# RICTOR RPTOR independent companion of MTOR complex 2, Gallus gallus

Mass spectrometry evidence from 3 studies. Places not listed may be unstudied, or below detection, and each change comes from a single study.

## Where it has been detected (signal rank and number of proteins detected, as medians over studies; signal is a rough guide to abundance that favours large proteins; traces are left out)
liver; no. 2000 of 5300 (1 study)
bursa of Fabricius (Gallus gallus with Reticuloendotheliosis virus); no. 3400 of 5600 (1 study)
chondrogenic micromass culture; no. 4000 of 5900 (1 study)